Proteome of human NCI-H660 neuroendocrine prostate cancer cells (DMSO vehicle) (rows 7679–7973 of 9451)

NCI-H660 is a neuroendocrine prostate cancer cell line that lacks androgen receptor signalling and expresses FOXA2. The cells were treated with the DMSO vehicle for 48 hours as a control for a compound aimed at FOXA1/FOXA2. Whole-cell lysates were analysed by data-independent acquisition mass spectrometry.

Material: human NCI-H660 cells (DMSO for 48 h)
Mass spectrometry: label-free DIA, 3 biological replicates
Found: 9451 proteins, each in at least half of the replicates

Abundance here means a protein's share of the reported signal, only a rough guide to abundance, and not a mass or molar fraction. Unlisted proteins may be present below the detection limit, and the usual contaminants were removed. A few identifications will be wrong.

gene	accession	description	amount (ppm)	detected in
MEX3D	Q86XN8	RNA-binding protein MEX3D	5.6	3/3
SGSM3	Q96HU1	Small G protein signaling modulator 3	5.6	3/3
TMC4	Q7Z404	Voltage-gated chloride channel TMC4	5.6	3/3
TRIM41	Q8WV44	E3 ubiquitin-protein ligase TRIM41	5.6	3/3
SLC15A4	Q8N697	Solute carrier family 15 member 4	5.6	3/3
MAST3	O60307	Microtubule-associated serine/threonine-protein kinase 3	5.6	3/3
ABHD17C	Q6PCB6	Alpha/beta hydrolase domain-containing protein 17C	5.6	3/3
NOL3	O60936	Nucleolar protein 3	5.6	3/3
TENT4B	Q8NDF8	Terminal nucleotidyltransferase 4B	5.6	3/3
CCDC88A	Q3V6T2	Girdin	5.6	3/3
TCN2	P20062	Transcobalamin-2	5.6	3/3
TIMP3	P35625	Metalloproteinase inhibitor 3	5.6	3/3
FBXL19	Q6PCT2	F-box/LRR-repeat protein 19	5.6	3/3
RGL3	Q3MIN7	Ral guanine nucleotide dissociation stimulator-like 3	5.6	3/3
ADM	P35318	Pro-adrenomedullin	5.6	3/3
DMPK	Q09013	Myotonin-protein kinase	5.5	3/3
OMA1	Q96E52	Metalloendopeptidase OMA1, mitochondrial	5.5	3/3
MEIS1	O00470	Homeobox protein Meis1	5.5	3/3
CPVL	Q9H3G5	Probable serine carboxypeptidase CPVL	5.5	3/3
FAM193B	Q96PV7	Protein FAM193B	5.5	3/3
PLPP3	O14495	Phospholipid phosphatase 3	5.5	3/3
MYSM1	Q5VVJ2	Deubiquitinase MYSM1	5.5	3/3
SLC7A2	P52569	Cationic amino acid transporter 2	5.5	3/3
CTNND2	Q9UQB3	Catenin delta-2	5.5	3/3
COCH	O43405	Cochlin	5.5	3/3
ING1	Q9UK53	Inhibitor of growth protein 1	5.5	3/3
CROT	Q9UKG9	Peroxisomal carnitine O-octanoyltransferase	5.5	3/3
GFRA1	P56159	GDNF family receptor alpha-1	5.5	3/3
PCSK1N	Q9UHG2	ProSAAS	5.5	3/3
ZNF493	Q6ZR52	Zinc finger protein 493	5.5	3/3
CEP112	Q8N8E3	Centrosomal protein of 112 kDa	5.5	3/3
MON1A	Q86VX9	Vacuolar fusion protein MON1 homolog A	5.5	3/3
DOCK3	Q8IZD9	Dedicator of cytokinesis protein 3	5.5	3/3
CEBPZOS	A8MTT3	Protein CEBPZOS	5.5	3/3
JMJD4	Q9H9V9	2-oxoglutarate and iron-dependent oxygenase JMJD4	5.5	3/3
CDS1	Q92903	Phosphatidate cytidylyltransferase 1	5.5	3/3
RASSF7	Q02833	Ras association domain-containing protein 7	5.5	3/3
ACP3	P15309	Prostatic acid phosphatase	5.5	3/3
TATDN3	Q17R31	Deoxyribonuclease TATDN3	5.5	3/3
MAN2A2	P49641	Alpha-mannosidase 2x	5.5	3/3
ELMO3	Q96BJ8	Engulfment and cell motility protein 3	5.5	3/3
SHCBP1	Q8NEM2	SHC SH2 domain-binding protein 1	5.5	3/3
CDC42SE1	Q9NRR8	CDC42 small effector protein 1	5.5	3/3
EVPL	Q92817	Envoplakin	5.5	3/3
TAF8	Q7Z7C8	Transcription initiation factor TFIID subunit 8	5.5	3/3
SLC35C2	Q9NQQ7	Solute carrier family 35 member C2	5.4	3/3
PTX3	P26022	Pentraxin-related protein PTX3	5.4	3/3
TMEM63B	Q5T3F8	Mechanosensitive cation channel TMEM63B	5.4	3/3
ACOX2	Q99424	Peroxisomal acyl-coenzyme A oxidase 2	5.4	3/3
SMURF2	Q9HAU4	E3 ubiquitin-protein ligase SMURF2	5.4	3/3
TDRD1	Q9BXT4	Tudor domain-containing protein 1	5.4	3/3
SASS6	Q6UVJ0	Spindle assembly abnormal protein 6 homolog	5.4	3/3
FMC1	Q96HJ9	Protein FMC1 homolog	5.4	3/3
E2F6	O75461	Transcription factor E2F6	5.4	3/3
SUCO	Q9UBS9	SUN domain-containing ossification factor	5.4	3/3
CNTNAP5	Q8WYK1	Contactin-associated protein-like 5	5.4	3/3
TSEN2	Q8NCE0	tRNA-splicing endonuclease subunit Sen2	5.4	3/3
CTDSP2	O14595	Carboxy-terminal domain RNA polymerase II polypeptide A small phosphatase 2	5.4	3/3
ZER1	Q7Z7L7	Protein zer-1 homolog	5.4	3/3
GKAP1	Q5VSY0	G kinase-anchoring protein 1	5.4	3/3
KCTD6	Q8NC69	BTB/POZ domain-containing protein KCTD6	5.4	3/3
KLF4	O43474	Krueppel-like factor 4	5.4	3/3
PIBF1	Q8WXW3	Progesterone-induced-blocking factor 1	5.4	3/3
ADM2	Q7Z4H4	Protein ADM2	5.4	3/3
WNT3A	P56704	Protein Wnt-3a	5.4	3/3
LIN52	Q52LA3	Protein lin-52 homolog	5.4	3/3
IDUA	P35475	Alpha-L-iduronidase	5.4	3/3
ATP11A	P98196	Phospholipid-transporting ATPase IH	5.4	3/3
SEMA6D	Q8NFY4	Semaphorin-6D	5.4	3/3
RPGR	Q92834	X-linked retinitis pigmentosa GTPase regulator	5.4	3/3
STON1	Q9Y6Q2	Stonin-1	5.4	3/3
CCPG1	Q9ULG6	Cell cycle progression protein 1	5.4	3/3
ARHGEF3	Q9NR81	Rho guanine nucleotide exchange factor 3	5.4	3/3
SLC2A13	Q96QE2	Proton myo-inositol cotransporter	5.4	3/3
MIS18A	Q9NYP9	Protein Mis18-alpha	5.4	3/3
ZNF585B	Q52M93	Zinc finger protein 585B	5.4	3/3
TRIM38	O00635	E3 ubiquitin-protein ligase TRIM38	5.4	3/3
JADE1	Q6IE81	Protein Jade-1	5.4	3/3
FHDC1	Q9C0D6	FH2 domain-containing protein 1	5.4	3/3
ASTN2	O75129	Astrotactin-2	5.4	3/3
MTCL1	Q9Y4B5	Microtubule cross-linking factor 1	5.4	3/3
SH3RF1	Q7Z6J0	E3 ubiquitin-protein ligase SH3RF1	5.4	3/3
CENPT	Q96BT3	Centromere protein T	5.3	3/3
JUNB	P17275	Transcription factor JunB	5.3	3/3
MTERF2	Q49AM1	Transcription termination factor 2, mitochondrial	5.3	3/3
LYNX1	P0DP58	Ly-6/neurotoxin-like protein 1	5.3	3/3
WDR25	Q64LD2	WD repeat-containing protein 25	5.3	3/3
WWC1	Q8IX03	Protein KIBRA	5.3	3/3
ARHGAP24	Q8N264	Rho GTPase-activating protein 24	5.3	3/3
KCNAB2	Q13303	Voltage-gated potassium channel subunit beta-2	5.3	3/3
DGKB	Q9Y6T7	Diacylglycerol kinase beta	5.3	3/3
RNF146	Q9NTX7	E3 ubiquitin-protein ligase RNF146	5.3	3/3
GDPGP1	Q6ZNW5	GDP-D-glucose phosphorylase 1	5.3	3/3
KATNB1	Q9BVA0	Katanin p80 WD40 repeat-containing subunit B1	5.3	3/3
FUZ	Q9BT04	Protein fuzzy homolog	5.3	3/3
TEDC2	Q7L2K0	Tubulin epsilon and delta complex protein 2	5.3	3/3
RSAD1	Q9HA92	Radical S-adenosyl methionine domain-containing protein 1, mitochondrial	5.3	3/3
ZNF618	Q5T7W0	Zinc finger protein 618	5.3	3/3
METTL17	Q9H7H0	Ribosome assembly protein METTL17, mitochondrial	5.3	3/3
KLHL14	Q9P2G3	Kelch-like protein 14	5.3	3/3
PCDHB5	Q9Y5E4	Protocadherin beta-5	5.3	3/3
FEM1B	Q9UK73	Protein fem-1 homolog B	5.3	3/3
ANKRD11	Q6UB99	Ankyrin repeat domain-containing protein 11	5.3	3/3
CNNM2	Q9H8M5	Metal transporter CNNM2	5.3	3/3
SPOP	O43791	Speckle-type POZ protein	5.3	3/3
MRPL52	Q86TS9	Large ribosomal subunit protein mL52	5.3	3/3
ASCL1	P50553	Achaete-scute homolog 1	5.3	3/3
METTL8	Q9H825	tRNA N(3)-cytidine methyltransferase METTL8, mitochondrial	5.3	3/3
NUDT6	P53370	Nucleoside diphosphate-linked moiety X motif 6	5.3	3/3
COA1	Q9GZY4	Cytochrome c oxidase assembly factor 1 homolog	5.3	3/3
TGFB2	P61812	Transforming growth factor beta-2 proprotein	5.3	3/3
KIRREL2	Q6UWL6	Kin of IRRE-like protein 2	5.3	3/3
OFD1	O75665	Centriole and centriolar satellite protein OFD1	5.3	3/3
RMND5B	Q96G75	E3 ubiquitin-protein transferase RMND5B	5.3	3/3
TLE4	Q04727	Transducin-like enhancer protein 4	5.3	3/3
ZRSR2P1/ZRSR2	Q15695	U2 small nuclear ribonucleoprotein auxiliary factor 35 kDa subunit-related protein 1	5.3	3/3
CDK10	Q15131	Cyclin-dependent kinase 10	5.3	3/3
NGRN	Q9NPE2	Neugrin	5.3	3/3
TRIM55	Q9BYV6	Tripartite motif-containing protein 55	5.3	3/3
HS6ST2	Q96MM7	Heparan-sulfate 6-O-sulfotransferase 2	5.3	3/3
CD99L2	Q8TCZ2	CD99 antigen-like protein 2	5.3	3/3
KDF1	Q8NAX2	Keratinocyte differentiation factor 1	5.3	3/3
ATN1	P54259	Atrophin-1	5.3	3/3
TMEM184A	Q6ZMB5	Transmembrane protein 184A	5.3	3/3
MRNIP	Q6NTE8	MRN complex-interacting protein	5.3	3/3
TRERF1	Q96PN7	Transcriptional-regulating factor 1	5.2	3/3
DHRSX	Q8N5I4	Polyprenol dehydrogenase	5.2	3/3
ROBO1	Q9Y6N7	Roundabout homolog 1	5.2	3/3
GPBP1	Q86WP2	Vasculin	5.2	3/3
MOCS1	Q9NZB8	Molybdenum cofactor biosynthesis protein 1	5.2	3/3
PRSS12	P56730	Neurotrypsin	5.2	3/3
STEAP2	Q8NFT2	Metalloreductase STEAP2	5.2	3/3
BCLAF3	A2AJT9	BCLAF1 and THRAP3 family member 3	5.2	3/3
SNX7	Q9UNH6	Sorting nexin-7	5.2	3/3
SELENOP	P49908	Selenoprotein P	5.2	3/3
MRAS	O14807	Ras-related protein M-Ras	5.2	3/3
EFNB2	P52799	Ephrin-B2	5.2	3/3
HDAC4	P56524	Histone deacetylase 4	5.2	3/3
TAF1A	Q15573	TATA box-binding protein-associated factor RNA polymerase I subunit A	5.2	3/3
NSD1	Q96L73	Histone-lysine N-methyltransferase, H3 lysine-36 specific	5.2	3/3
DXO	O77932	Decapping and exoribonuclease protein	5.2	3/3
MYORG	Q6NSJ0	Myogenesis-regulating glycosidase	5.2	3/3
ANTKMT	Q9BQD7	Adenine nucleotide translocase lysine N-methyltransferase	5.2	3/3
ZNF711	Q9Y462	Zinc finger protein 711	5.2	3/3
ORAI1	Q96D31	Calcium release-activated calcium channel protein 1	5.2	3/3
RASSF5	Q8WWW0	Ras association domain-containing protein 5	5.2	3/3
LTBP2	Q14767	Latent-transforming growth factor beta-binding protein 2	5.2	3/3
RCAN3	Q9UKA8	Calcipressin-3	5.2	3/3
ZBTB2	Q8N680	Zinc finger and BTB domain-containing protein 2	5.2	3/3
TICRR	Q7Z2Z1	Treslin	5.2	3/3
METTL4	Q8N3J2	N(6)-adenine-specific methyltransferase METTL4	5.2	3/3
ZNF567	Q8N184	Zinc finger protein 567	5.2	3/3
SGSM1	Q2NKQ1	Small G protein signaling modulator 1	5.2	3/3
NRXN1	Q9ULB1	Neurexin-1	5.2	3/3
HDAC5	Q9UQL6	Histone deacetylase 5	5.2	3/3
CENPP	Q6IPU0	Centromere protein P	5.2	3/3
ZNF420	Q8TAQ5	Zinc finger protein 420	5.2	3/3
VAV3	Q9UKW4	Guanine nucleotide exchange factor VAV3	5.1	3/3
GNPTAB	Q3T906	N-acetylglucosamine-1-phosphotransferase subunits alpha/beta	5.1	3/3
CLIP2	Q9UDT6	CAP-Gly domain-containing linker protein 2	5.1	3/3
SLC38A9	Q8NBW4	Neutral amino acid transporter 9	5.1	3/3
DPYD	Q12882	Dihydropyrimidine dehydrogenase [NADP(+)]	5.1	3/3
RASA4	O43374	Ras GTPase-activating protein 4	5.1	3/3
LZTR1	Q8N653	Leucine-zipper-like transcriptional regulator 1	5.1	3/3
WDFY2	Q96P53	WD repeat and FYVE domain-containing protein 2	5.1	3/3
SPRYD3	Q8NCJ5	SPRY domain-containing protein 3	5.1	3/3
HELB	Q8NG08	DNA helicase B	5.1	3/3
STK11	Q15831	Serine/threonine-protein kinase STK11	5.1	3/3
TYK2	P29597	Non-receptor tyrosine-protein kinase TYK2	5.1	3/3
ATXN7L2	A0A804HIT1	Ataxin 7 like 2	5.1	3/3
GINM1	Q9NU53	Glycoprotein integral membrane protein 1	5.1	3/3
CSTPP1	Q9H6J7	Centriolar satellite-associated tubulin polyglutamylase complex regulator 1	5.1	3/3
VPS41	P49754	Vacuolar protein sorting-associated protein 41 homolog	5.1	3/3
SIX2	Q9NPC8	Homeobox protein SIX2	5.1	3/3
TRIB1	Q96RU8	Tribbles homolog 1	5.1	3/3
BICRA	Q9NZM4	BRD4-interacting chromatin-remodeling complex-associated protein	5.1	3/3
MEAF6	Q9HAF1	Chromatin modification-related protein MEAF6	5.1	3/3
RTBDN	Q9BSG5	Retbindin	5.1	3/3
CDK6	Q00534	Cyclin-dependent kinase 6	5.1	3/3
ARHGAP33	O14559	Rho GTPase-activating protein 33	5.1	3/3
STX8	Q9UNK0	Syntaxin-8	5.1	3/3
USP51	Q70EK9	Ubiquitin carboxyl-terminal hydrolase 51	5.1	3/3
SPATA33	Q96N06	Spermatogenesis-associated protein 33	5.1	3/3
CFAP410	O43822	Cilia- and flagella-associated protein 410	5.1	3/3
NAPEPLD	Q6IQ20	N-acyl-phosphatidylethanolamine-hydrolyzing phospholipase D	5.1	3/3
ATF2	P15336	Cyclic AMP-dependent transcription factor ATF-2	5.1	3/3
ERVK3-1	B3KNS4	Endogenous retrovirus group K3 member 1	5.1	3/3
TRIM7	Q9C029	E3 ubiquitin-protein ligase TRIM7	5.1	3/3
STAB1	Q9NY15	Stabilin-1	5.1	3/3
PLA2G3	Q9NZ20	Group 3 secretory phospholipase A2	5.1	3/3
ZNF480	Q8WV37	Zinc finger protein 480	5	3/3
TRAF5	O00463	TNF receptor-associated factor 5	5	3/3
PRXL2C	Q7RTV5	Peroxiredoxin-like 2C	5	3/3
SAMD8	Q96LT4	Sphingomyelin synthase-related protein 1	5	3/3
PET117	Q6UWS5	Protein PET117 homolog, mitochondrial	5	3/3
CTC1	Q2NKJ3	CST complex subunit CTC1	5	3/3
ZUP1	Q96AP4	Zinc finger-containing ubiquitin peptidase 1	5	3/3
FADS3	Q9Y5Q0	Fatty acid desaturase 3	5	3/3
NPHP4	O75161	Nephrocystin-4	5	3/3
ETNK2	Q9NVF9	Ethanolamine kinase 2	5	3/3
TANK	Q92844	TRAF family member-associated NF-kappa-B activator	5	3/3
PLEKHM3	Q6ZWE6	Pleckstrin homology domain-containing family M member 3	5	3/3
ALMS1	Q8TCU4	Centrosome-associated protein ALMS1	5	3/3
FRMPD3	Q5JV73	FERM and PDZ domain-containing protein 3	5	3/3
ITGA9	Q13797	Integrin alpha-9	5	3/3
KIF1C	O43896	Kinesin-like protein KIF1C	5	3/3
GLCE	O94923	D-glucuronyl C5-epimerase	5	3/3
MED10	Q9BTT4	Mediator of RNA polymerase II transcription subunit 10	5	3/3
SESN3	P58005	Sestrin-3	5	3/3
DENND4A	Q7Z401	C-myc promoter-binding protein	5	3/3
IFNAR1	P17181	Interferon alpha/beta receptor 1	5	3/3
ZNF813	Q6ZN06	Zinc finger protein 813	5	3/3
SECTM1	Q8WVN6	Secreted and transmembrane protein 1	5	3/3
CCSAP	Q6IQ19	Centriole, cilia and spindle-associated protein	5	3/3
ARHGAP8	P85298	Rho GTPase-activating protein 8	5	3/3
RANBP17	Q9H2T7	Ran-binding protein 17	5	3/3
DENND5B	Q6ZUT9	DENN domain-containing protein 5B	5	3/3
PDP2	Q9P2J9	[Pyruvate dehydrogenase [acetyl-transferring]]-phosphatase 2, mitochondrial	5	3/3
CAAP1	Q9H8G2	Caspase activity and apoptosis inhibitor 1	5	3/3
PWWP3A	Q2TAK8	PWWP domain-containing DNA repair factor 3A	4.9	3/3
NSUN3	Q9H649	tRNA (cytosine(34)-C(5))-methyltransferase, mitochondrial	4.9	3/3
TRIAP1	O43715	TP53-regulated inhibitor of apoptosis 1	4.9	3/3
MFHAS1	Q9Y4C4	Malignant fibrous histiocytoma-amplified sequence 1	4.9	3/3
FHIP2B	Q86V87	FHF complex subunit HOOK-interacting protein 2B	4.9	3/3
NOP53	Q9NZM5	Ribosome biogenesis protein NOP53	4.9	3/3
EPB41L3	Q9Y2J2	Band 4.1-like protein 3	4.9	3/3
STRA6	Q9BX79	Receptor for retinol uptake STRA6	4.9	3/3
KLF12	Q9Y4X4	Krueppel-like factor 12	4.9	3/3
ZMYM6	O95789	Zinc finger MYM-type protein 6	4.9	3/3
TBC1D8	O95759	TBC1 domain family member 8	4.9	3/3
BEGAIN	Q9BUH8	Brain-enriched guanylate kinase-associated protein	4.9	3/3
ZNF517	Q6ZMY9	Zinc finger protein 517	4.9	3/3
ZNF253	O75346	Zinc finger protein 253	4.9	3/3
RASEF	Q8IZ41	Ras and EF-hand domain-containing protein	4.9	3/3
RGS14	O43566	Regulator of G-protein signaling 14	4.9	3/3
PGAP4	Q9BRR3	GPI-N-acetylgalactosamine transferase PGAP4	4.9	3/3
FER	P16591	Tyrosine-protein kinase Fer	4.9	3/3
AASDH	Q4L235	Beta-alanine-activating enzyme	4.9	3/3
KIF7	Q2M1P5	Kinesin-like protein KIF7	4.9	3/3
ZNF8	P17098	Zinc finger protein 8	4.9	3/3
RNF11	Q9Y3C5	RING finger protein 11	4.9	3/3
ALG14	Q96F25	UDP-N-acetylglucosamine transferase subunit ALG14	4.9	3/3
SMAD9	O15198	Mothers against decapentaplegic homolog 9	4.9	3/3
ZNF66	Q6ZN08	Zinc finger protein 66	4.9	3/3
TPM1	P09493	Tropomyosin alpha-1 chain	4.9	2/3
UQCC5	Q8WVI0	Ubiquinol-cytochrome c reductase complex assembly factor 5	4.9	3/3
USP6NL	Q92738	USP6 N-terminal-like protein	4.9	3/3
UBE3D	Q7Z6J8	E3 ubiquitin-protein ligase E3D	4.9	3/3
DPP8	Q6V1X1	Dipeptidyl peptidase 8	4.9	3/3
CHD9	Q3L8U1	Chromodomain-helicase-DNA-binding protein 9	4.8	3/3
CGN	Q9P2M7	Cingulin	4.8	3/3
GEN1	Q17RS7	Flap endonuclease GEN homolog 1	4.8	3/3
TDRP	Q86YL5	Testis development-related protein	4.8	3/3
REEP6	Q96HR9	Receptor expression-enhancing protein 6	4.8	3/3
RYK	P34925	Tyrosine-protein kinase RYK	4.8	3/3
CALB1	P05937	Calbindin	4.8	3/3
ABCC3	O15438	ATP-binding cassette sub-family C member 3	4.8	2/3
CYLD	Q9NQC7	Ubiquitin carboxyl-terminal hydrolase CYLD	4.8	3/3
FZR1	Q9UM11	Fizzy-related protein homolog	4.8	3/3
FKBP7	Q9Y680	Peptidyl-prolyl cis-trans isomerase FKBP7	4.8	3/3
ZNF747	Q9BV97	Zinc finger protein 747	4.8	3/3
ZFYVE26	Q68DK2	Zinc finger FYVE domain-containing protein 26	4.8	3/3
RGPD8/RGPD5	O14715	RANBP2-like and GRIP domain-containing protein 8	4.8	3/3
MITD1	Q8WV92	MIT domain-containing protein 1	4.8	3/3
RNF145	Q96MT1	RING finger protein 145	4.8	3/3
TOMM40L	Q969M1	Mitochondrial import receptor subunit TOM40B	4.8	3/3
WIPI1	Q5MNZ9	WD repeat domain phosphoinositide-interacting protein 1	4.8	3/3
SNRK	Q9NRH2	SNF-related serine/threonine-protein kinase	4.8	3/3
GSPT2	Q8IYD1	Eukaryotic peptide chain release factor GTP-binding subunit ERF3B	4.8	3/3
REV3L	O60673	DNA polymerase zeta catalytic subunit	4.8	3/3
OGN	P20774	Mimecan	4.8	3/3
BICRAL	Q6AI39	BRD4-interacting chromatin-remodeling complex-associated protein-like	4.8	3/3
STK10	O94804	Serine/threonine-protein kinase 10	4.8	3/3
IFIT3	O14879	Interferon-induced protein with tetratricopeptide repeats 3	4.8	3/3
PANK1	Q8TE04	Pantothenate kinase 1	4.8	3/3
FHL3	Q13643	Four and a half LIM domains protein 3	4.8	3/3
ZNF888	P0CJ79	Zinc finger protein 888	4.7	3/3
KLHDC10	Q6PID8	Kelch domain-containing protein 10	4.7	3/3
ZNF114	Q8NC26	Zinc finger protein 114	4.7	3/3
FKBPL	Q9UIM3	FK506-binding protein-like	4.7	3/3
FBXL3	Q9UKT7	F-box/LRR-repeat protein 3	4.7	3/3
ATG4D	Q86TL0	Cysteine protease ATG4D	4.7	3/3
FAXC	Q5TGI0	Failed axon connections homolog	4.7	3/3
RARA	P10276	Retinoic acid receptor alpha	4.7	3/3
TULP3	O75386	Tubby-related protein 3	4.7	3/3
AGO4	Q9HCK5	Protein argonaute-4	4.7	3/3
CHN1	P15882	N-chimaerin	4.7	3/3
SLC49A4	Q96SL1	Solute carrier family 49 member 4	4.7	3/3
KLHL15	Q96M94	Kelch-like protein 15	4.7	3/3
PPP1R14A	Q96A00	Protein phosphatase 1 regulatory subunit 14A	4.7	3/3
SDCCAG8	Q86SQ7	Serologically defined colon cancer antigen 8	4.7	3/3
CYTH1	Q15438	Cytohesin-1	4.7	3/3
ZCCHC9	Q8N567	Zinc finger CCHC domain-containing protein 9	4.7	3/3
PMM1	Q92871	Phosphomannomutase 1	4.7	3/3
ITPKB	P27987	Inositol-trisphosphate 3-kinase B	4.7	3/3